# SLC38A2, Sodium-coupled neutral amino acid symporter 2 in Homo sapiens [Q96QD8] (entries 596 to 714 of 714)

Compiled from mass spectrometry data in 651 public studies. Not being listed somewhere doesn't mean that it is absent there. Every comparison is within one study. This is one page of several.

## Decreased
* conditioned medium of human MIA PaCa-2 cells | MMP15 siRNA vs control siRNA | 1.6× (n=3)
* human MKL-1 Merkel cell carcinoma cells | TA shRNA knockdown vs wild type (10 days) | 3.5× (n=3)
* human MOLM-14 acute myeloid leukemia cells | 100 nM crenolanib vs DMSO control | 2.4× (n=3)
* human MOLM-14 acute myeloid leukemia cells | crenolanib plus HPI-1 combination vs DMSO control | 3.1× (n=3)
* extracellular vesicles secreted by human MOLM-14 acute myeloid leukemia cells | 100 nM crenolanib vs DMSO control | 3.8× (n=3)
* extracellular vesicles secreted by human MOLM-14 acute myeloid leukemia cells | 10 nM crenolanib plus 50 nM HPI-1 vs DMSO control | 2.9× (n=3)
* 3D neural stem cell spheroids derived from human SBAD2 iPSCs by neural induction vs human SBAD2 induced pluripotent stem cells | day 21 neural stem cells vs day 0 iPSCs | quantified only in hiPSC D0 (n=5)
* human pancreatic ductal adenocarcinoma cells | sotorasib (3 days) vs DMSO | 1.7× (n=3)
* human PaTu-8902 pancreatic cancer cells | 5 uM brequinar (24 h) vs DMSO | 1.5× (n=3)
* human PaTu-8902 pancreatic cancer cells | 500 nM brequinar (7 days) vs DMSO | 1.4× (n=3)
* human PaTu-8902 pancreatic cancer cells | 5 uM brequinar (7 days) vs DMSO | 1.6× (n=3)
* human PaTu-8988T pancreatic cancer cells | 500 nM brequinar (24 h) vs DMSO | 1.6× (n=3)
* human PaTu-8988T pancreatic cancer cells | 5 uM brequinar (24 h) vs DMSO | 3.2× (n=3)
* human RD embryonal rhabdomyosarcoma cells | STAU1 knockdown vs control | 2× (n=3)
* human ReNcell neural stem cells differentiated into neurons | day 3 vs day 0 of neuronal induction, 2D culture | 3.6× (n=2)
* human ReNcell neural stem cells differentiated into neurons | day 8 vs day 0 of neuronal induction, 2D culture | 2.1× (n=2)
* human ReNcell neural stem cells differentiated into neurons | day 18 vs day 0 of neuronal induction, 2D culture | 4.1× (n=2)
* human RPE1 cells arrested in G1 with palbociclib | palbociclib 6 days vs 2 days | 1.7× (n=3)
* human RPE1 cells arrested in G1 with palbociclib | palbociclib alone (enlarged) vs palbociclib plus Torin1 for 6 days | 1.9× (n=3)
* in vitro differentiated human SGBS adipocytes | 10 µM TCBPS vs DMSO (8 days) | 1.5× (n=4)
* human SH-SY5Y neuroblastoma cells | differentiated vs undifferentiated, wild type | quantified only in Undiff WT (n=3)
* human SK-HEP-1 hepatocellular carcinoma cells | 3D culture vs 2D culture | 1.9× (n=4)
* human pluripotent stem cells differentiating into cerebral organoids | 8 days vs 0 min of differentiation | 1.5× (n=4)
* human THP-1 cells | Semliki Forest virus infection vs mock | 2× (n=4)
* PMA-differentiated human THP-1 macrophages vs human THP-1 cells | PMA-differentiated M0 macrophages vs undifferentiated THP-1 monocytes | 3.9× (n=3)
* human naive pluripotent stem cells differentiated in 2D culture toward trophectoderm | 2% DMSO vs N2B27 medium without DMSO | 1.8×
* human U937 promonocytic cells | DON plus prostratin vs untreated | 1.4× (n=3)
* human WaGa Merkel cell carcinoma cells | TA shRNA knockdown vs wild type (10 days) | 3.2× (n=3)
* human WI-38 fibroblast cells | aging vs control | 3.4×

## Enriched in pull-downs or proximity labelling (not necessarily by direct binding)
* streptavidin pull-downs from human 16HBE bronchial epithelial cells | CAR-BirA BioID vs control construct | quantified only in CAR-BirA (n=4)
* anti-HA pull-downs from human A549 cells expressing HA-tagged viral proteins | HA-SARS-CoV-2 ORF3 pull-down vs control pull-down | quantified only in SARS2 ORF3 (n=4)
* anti-HA pull-downs from human A549 cells expressing HA-tagged viral proteins | HA-SARS-CoV NSP12 pull-down vs control pull-down | quantified only in SARS NSP12 (n=4)
* PhastID proximity-labeling streptavidin pull-downs from human A549 cells | wild-type KRAS PhastID pull-down vs no-bait control | 41× (n=3)
* PhastID proximity-labeling streptavidin pull-downs from human A549 cells | KRAS G12C PhastID pull-down vs no-bait control | 79× (n=3)
* PhastID proximity-labeling streptavidin pull-downs from human A549 cells | KRAS G12D PhastID pull-down vs no-bait control | 45× (n=3)
* PhastID proximity-labeling streptavidin pull-downs from human A549 cells | KRAS G12V PhastID pull-down vs no-bait control | 24× (n=3)
* streptavidin pull-downs of biotinylated proteins from CD9-knockout human A549 lung epithelial cells | CD9-TurboID vs cytosolic TurboID, 30 min biotin | quantified only in CD9 uninfected 30 min (n=3)
* streptavidin pull-downs of biotinylated proteins from CD9-knockout human A549 lung epithelial cells | CD9-TurboID vs cytosolic TurboID, 60 min biotin | quantified only in CD9 uninfected 60 min (n=3)
* streptavidin pull-downs of biotinylated proteins from CD9-knockout human A549 lung epithelial cells | CD9-TurboID vs cytosolic TurboID, 240 min biotin | quantified only in CD9 uninfected 240 min (n=3)
* surface-biotinylated proteins from immortalized human astrocyte cell line | biotin-labelled surface pull-down vs no-biotin control | quantified only in Astro biotin (n=3)
* streptavidin pull-downs of surface proximity-biotinylated proteins from human BLM melanoma cells | anti-PD-L1 proximity biotinylation pull-down vs IgG1 isotype control | 3× (n=3)
* streptavidin pull-downs from human cells expressing MyrPalm-BirA* | biotin vs no biotin in MyrPalm-BirA* cells | quantified only in MyrPalm plus biotin (n=4)
* streptavidin pull-downs from human cells expressing MyrPalm-BirA* vs streptavidin pull-downs from human cells expressing BirA* | MyrPalm-BirA* with biotin vs non-targeted BirA* | quantified only in MyrPalm plus biotin (n=3)
* streptavidin pull-downs from sucrose-gradient fractions of human cells expressing MyrPalm-BirA* | biotin vs no biotin in MyrPalm-BirA* cells | quantified only in MyrPalm plus biotin (n=3)
* streptavidin pull-downs from sucrose-gradient fractions of human cells expressing MyrPalm-BirA* vs streptavidin pull-downs from sucrose-gradient fractions of human cells expressing BirA* | MyrPalm-BirA* with biotin vs non-targeted BirA* | quantified only in MyrPalm plus biotin (n=2)
* antibody pull-downs from live cultured human cells | 2E7 antibody pull-down vs control IgG pull-down, both with in situ crosslinking | quantified only in 2E7 crosslinked (n=2)
* neutravidin pull-downs of clicked probe-labeled proteins from human epithelial cancer cells | x-alk-IAA probe with UV vs DMSO vehicle | quantified only in x-alk-IAA UV (n=4)
* neutravidin pull-downs of clicked probe-labeled proteins from human epithelial cancer cells | x-alk-IAA probe with UV vs without UV | quantified only in x-alk-IAA UV (n=4)
* anti-HA pull-downs from human glioblastoma cells | CD47 pull-down vs control vector | quantified only in CD47 full length (n=3)
* anti-FLAG pull-downs from human HaCaT keratinocytes expressing FLAG-tagged dengue virus envelope protein | wild-type envelope pull-down vs control pull-down | 5.1× (n=3)
* anti-FLAG pull-downs from human HaCaT keratinocytes expressing FLAG-tagged dengue virus envelope protein | E273T envelope pull-down vs control pull-down | 7× (n=3)
* anti-FLAG pull-downs from human HEK293 cells | FLAG-ACAD11 pull-down vs empty vector control pull-down | 11× (n=5)
* BirA*-FLAG bait BioID streptavidin pull-downs from human Flp-In T-REx 293 cells | Kir2.1 wild-type BioID vs transmembrane control BioID | 26× (n=3)
* BirA*-FLAG bait BioID streptavidin pull-downs from human Flp-In T-REx 293 cells | Kir2.1 Δ314-315 mutant BioID vs transmembrane control BioID | 8.4× (n=3)
* GFP-Trap pull-downs from human HEK-293 T-REx Flp-In cells | GFP-METTL9 pull-down vs GFP alone | 3.4× (n=3)
* streptavidin pull-downs of biotinylated proteins from human HEK293 cells | APEX2-CFTR WT pull-down vs non-transfected cells | quantified only in APEX2-CFTR WT (n=3)
* streptavidin pull-downs of biotinylated proteins from human HEK293 cells | TurboID-CFTR WT pull-down vs non-transfected cells | quantified only in TurboID-CFTR WT (n=4)
* streptavidin pull-downs of miniTurbo proximity labelling in human Flp-In T-REx 293 cells | LYN-miniTurbo pull-down vs GFP-miniTurbo, both DMSO | 4.9× (n=3)
* streptavidin pull-downs of biotinylated proteins from human Flp-In T-REx 293 cells expressing TurboID fusions | TurboID-TMEM192 vs cytosolic TurboID-NES, both after starvation and replenishment | 29× (n=3)
* anti-ALFA pull-downs from human HEK293T CNX knockout cells | ALFA-calnexin pull-down vs empty vector pull-down | quantified only in ALFA-CNX (n=3)
* lysosome immunoprecipitations from human 293T cells expressing tagged TMEM192 | TMEM192-3xHA vs TMEM192-2xFLAG IP, in parental cells | 4.4× (n=4)
* lysosome immunoprecipitations from human 293T cells expressing tagged TMEM192 | TMEM192-3xHA vs TMEM192-2xFLAG IP, in TECPR2 mutant cells | 4.2× (n=4)
* cell surface of human 293T cells | biotinylated glycoproteins vs non-biotinylated background, parental cells | 790× (n=4)
* cell surface of human 293T cells | biotinylated glycoproteins vs non-biotinylated background, TECPR2 mutant cells | 480× (n=4)
* probe-labelled, click-enriched proteins from human HEK293T cells overexpressing ZDHHC20 | ZDHHC20(Y181G) vs wild-type ZDHHC20, both labelled with 18-Bz probe | 2.4× (n=4)
* acyl-biotin exchange pull-downs from human HEK293T cells | with hydroxylamine vs without hydroxylamine | quantified only in with hydroxylamine (n=2)
* click chemistry streptavidin pull-downs (hydroxylamine eluted) from human HEK293T cells | alk-16 labelling vs DMSO, both hydroxylamine eluted | quantified only in alk-16 (n=3)
* streptavidin pull-downs of APEX2-biotinylated proteins from human HEK293T cells | endosome APEX2 (2xFYVE) vs cytosolic APEX2 (NES) | 3× (n=3)
* streptavidin pull-downs of APEX2-biotinylated proteins from human HEK293T cells | late endosome/lysosome APEX2 (LAMTOR1) vs cytosolic APEX2 (NES) | 2.8× (n=3)
* anti-FLAG pull-downs from human HEK293T cells | FLAG-USP19 pull-down vs FLAG-MXRA8 pull-down | 5.4× (n=4)
* RNA-binding protein pull-downs from human Jurkat T cells co-incubated with EVs from RBE cells | EV RNA-tagged pull-down vs control, 3 h co-incubation | 3.3× (n=3)
* RNA-binding protein pull-downs from human Jurkat T cells co-incubated with EVs from RBE cells | EV RNA-tagged pull-down vs control, 5 h co-incubation | 4× (n=3)
* streptavidin pull-downs of biotinylated proteins from human Jurkat T cells | Kv1.3-TurboID fusion pull-down vs non-TurboID control pull-down | quantified only in Kv1.3-TurboID (n=3)
* streptavidin pull-downs of biotinylated proteins from human MRC-5/hTERT lung fibroblasts expressing TurboID fusions | TYK2-TurboID vs TurboID-GFP-NES, no IFN-α2 | 5× (n=3)
* streptavidin pull-downs of biotinylated proteins from human MRC-5/hTERT lung fibroblasts expressing TurboID fusions | TYK2-TurboID vs TurboID-GFP-NES, both with IFN-α2 for 20 min | quantified only in TYK2 20 min (n=3)
* streptavidin pull-downs of biotinylated proteins from human MRC-5/hTERT lung fibroblasts expressing TurboID fusions | TYK2-TurboID vs TurboID-GFP-NES, both with IFN-α2 for 120 min | 4.7× (n=3)
* surface-biotinylated proteins from human NCH82 glioblastoma cells | biotin-labelled surface pull-down vs no-biotin control | quantified only in NCH82 biotin (n=3)
* probe-labelled, click-enriched proteins from human PANC-1 cells overexpressing ZDHHC15 | ZDHHC15(Y184G) vs wild-type ZDHHC15, both labelled with 20-cPr probe | 3.3× (n=4)
* probe-labelled, click-enriched proteins from human PANC-1 cells overexpressing ZDHHC20 | ZDHHC20(Y181G) vs wild-type ZDHHC20, both labelled with 18-Bz probe | 2.3× (n=4)
* surface-biotinylated proteins from human U-87 MG glioblastoma cells | biotin-labelled surface pull-down vs no-biotin control | quantified only in U87 biotin (n=3)
* streptavidin pull-downs from human U87MG glioma cells | surface-biotinylated capture vs control capture, hypoxia | 7.3× (n=3)
* streptavidin pull-downs from human U87MG glioma cells | endocytosed biotinylated capture vs control capture, normoxia | 3.2× (n=3)
* streptavidin pull-downs from human U87MG glioma cells | endocytosed biotinylated capture vs control capture, hypoxia | 12× (n=3)
* anti-Cav-1 pull-downs from human XG-21 myeloma cells vs anti-IgG isotype control pull-downs from human XG-21 myeloma cells | Cav-1 pull-down vs IgG isotype control pull-down | quantified only in Cav-1 IP (n=5)

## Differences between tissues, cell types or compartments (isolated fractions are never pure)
* Homo sapiens A549 cells | late vs early endosomes, infected without amphotericin B | 2.4× higher (n=3)
* Homo sapiens cardiac progenitor cells extracellular vesicles | P1 subpopulation vs unfractionated bulk sEVs | 2.1× higher (n=4)
* Homo sapiens cardiac progenitor cells extracellular vesicles | P2 subpopulation vs unfractionated bulk sEVs | 1.8× higher (n=4)
* small extracellular vesicles from human cardiac progenitor cell cultures, SEC-separated | P3 vs P2 subpopulation | 3× lower (n=4)
* Homo sapiens CD4+ T cells | membrane/organelle fraction vs cytosol, resting cells | 4.1× higher (n=3)
* conditioned medium of human DiFi colorectal cancer cells | exomeres vs extracellular vesicle pellet, 2D culture | quantified only in EV pellet 2D (n=3)
* conditioned medium of human DiFi colorectal cancer cells | supermeres vs extracellular vesicle pellet, 2D culture | quantified only in EV pellet 2D (n=3)
* Homo sapiens | foreskin fibroblasts vs H9 embryonic stem cells | 1.5× higher (n=3)
* Homo sapiens | foreskin fibroblasts vs HS980 embryonic stem cells | 1.4× higher (n=3)
* Homo sapiens foreskin fibroblasts | nuclear vs cytoplasmic fraction, mock-infected | 2× higher (n=3)
* Homo sapiens plasma membrane | HBMEC/ciB vs hCMEC/D3 plasma membrane | 6.9× lower (n=3)
* Homo sapiens | HCT116 vs HCT15 cells, both with BSA vehicle | 2.7× higher (n=6)
* Homo sapiens | hepatic stellate cells vs hepatocytes | 90× higher (n=3)
* Homo sapiens | HepG2 cells vs PH5CH hepatocytes | 1.9× higher (n=3)
* Homo sapiens | hiPS cells vs HEK293 cells, both carrying inducible KRAB-dCas9 | 8.4× higher (n=3)
* extracellular vesicles from conditioned medium of human Jurkat cells | 100,000 g pellet vs 10,000 g pellet | 7.6× higher (n=3)
* Homo sapiens | KURAMOCHI vs CAOV3 cells | 18× lower (n=6)
* Homo sapiens | liver sinusoidal endothelial cells vs hepatocytes | 24× higher (n=3)
* extracellular vesicles from human MDA-MB-231 breast cancer cells | MoVes vs small EVs | 3.7× lower (n=3)
* Homo sapiens | SCC-25 cells vs HSC-6 cells | 1.8× higher (n=3)
* human SW620 colorectal cancer cells | small extracellular vesicles vs cell lysate | 55× higher (n=3)
* human SW620 colorectal cancer cells | large extracellular vesicles vs cell lysate | 18× higher (n=3)
* human SW620 colorectal cancer cells | small membrane-bound remnants vs cell lysate | 5.9× higher (n=3)
* Homo sapiens trophectoderm stem cells | extracellular vesicles vs whole cell lysate | 11× higher (n=6)

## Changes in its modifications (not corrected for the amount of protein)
* K59 ubiquitination (diGly remnant on lysine) (Q96QD8): human SH-SY5Y cells | CCNF knockout vs wild type | 1.7× higher (n=4)
* S12 phosphorylation (Q96QD8): human PANC-1 pancreatic carcinoma cells | vvDD-IL2 vaccinia virus infection vs mock | 1.7× lower (n=4)
* S19 phosphorylation (Q96QD8): human pancreatic ductal adenocarcinoma cells | copanlisib plus subasumstat (24 h) vs vehicle control (24 h) | 2.3× higher (n=3)
* S55 phosphorylation (Q96QD8): human HCT116 cells | Salmonella infection (2 h) vs uninfected | 2.1× higher (n=3)
* Y28 phosphorylation (Q96QD8): human K562 chronic myeloid leukemia cells and their imatinib-resistant derivative ImR | imatinib-resistant ImR vs parental K562, both drug-free | 2.9× higher (n=4)
* Y41 tyrosine phosphorylation (Q96QD8): human HBL1 B-cell lymphoma cells | CSK inhibitor (120 min) vs DMSO | 2.5× lower (n=3)
* Y41 phosphorylation (Q96QD8): human K562 chronic myeloid leukemia cells and their imatinib-resistant derivative ImR | imatinib-resistant ImR vs parental K562, both drug-free | 4.4× higher (n=4)
* Y41 phosphorylation (Q96QD8): human OVCAR-8 ovarian cancer cells | brigatinib (2.5 µM, 24 h) vs untreated | 1.8× higher (n=3)
* Y41 phosphorylation (Q96QD8): human retinal pigment epithelial cells | USP7 inhibitor (2 h) vs untreated | 1.5× lower (n=3)
* Y41 phosphorylation (Q96QD8): human retinal pigment epithelial cells | USP7 inhibitor (4 h) vs untreated | 1.6× lower (n=2)
* Y41 phosphorylation (Q96QD8): human retinal pigment epithelial cells | okadaic acid vs untreated | 1.5× lower (n=3)